## OLFML1 – Olfactomedin-like domain-containing protein, Cavia porcellus

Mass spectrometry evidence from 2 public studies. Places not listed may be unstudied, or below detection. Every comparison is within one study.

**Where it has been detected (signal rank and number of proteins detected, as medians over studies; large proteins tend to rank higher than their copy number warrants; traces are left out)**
- sclera; no. 240 of 6100 (1 study)
- choroid; no. 1200 of 6700 (1 study)

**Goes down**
- aortic constriction plus isoproterenol heart failure vs sham control — left ventricle free wall of guinea pig hearts — 1.6x (n=4)